== cyb5r1 NADH-cytochrome b5 reductase, Danio rerio ==

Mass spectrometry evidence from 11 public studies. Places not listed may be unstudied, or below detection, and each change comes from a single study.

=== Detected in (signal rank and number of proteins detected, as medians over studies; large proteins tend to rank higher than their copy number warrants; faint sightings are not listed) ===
sperm | no. 230 of 4700 (1 study)
ventricle | no. 260 of 5000 (1 study)
atrium | no. 290 of 5300 (1 study)
PAC2 cells | no. 330 of 6400 (1 study)
larva | no. 370 of 6000 (1 study)
heart atrium | no. 270 of 830 (1 study)
heart | no. 340 of 1200 (1 study)
testis | no. 370 of 1100 (1 study)
eye | no. 1500 of 2700 (1 study)
larval trunk | no. 2200 of 5700 (1 study)

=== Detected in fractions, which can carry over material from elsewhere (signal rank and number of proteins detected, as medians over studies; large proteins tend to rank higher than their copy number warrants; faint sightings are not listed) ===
skeletal muscle, mitochondria | no. 100 of 1100 (1 study)

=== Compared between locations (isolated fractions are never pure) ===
lens nucleus vs lens cortex — lens of adult wild-type AB zebrafish — 2x higher (n=3)